== Drosophila melanogaster Dmel\CG9896 RE45066p [Q9W1W4] ==

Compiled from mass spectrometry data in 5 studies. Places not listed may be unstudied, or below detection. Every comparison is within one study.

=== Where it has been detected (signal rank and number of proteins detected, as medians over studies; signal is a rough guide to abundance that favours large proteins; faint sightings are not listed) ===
• head — rank 2300 of 5300 (3 studies, 2300 to 2400)
• larva — rank 2900 of 5000 (1 study)

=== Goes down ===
• P. entomophila infection (6 h) vs uninfected — dissected guts of adult male Drosophila melanogaster — 2.5-fold (n=5)
• P. entomophila infection (16 h) vs uninfected — dissected guts of adult male Drosophila melanogaster — 4.3-fold (n=5)
• P. entomophila infection (16 h) vs uninfected — dissected guts of adult female Drosophila melanogaster — 9.3-fold (n=5)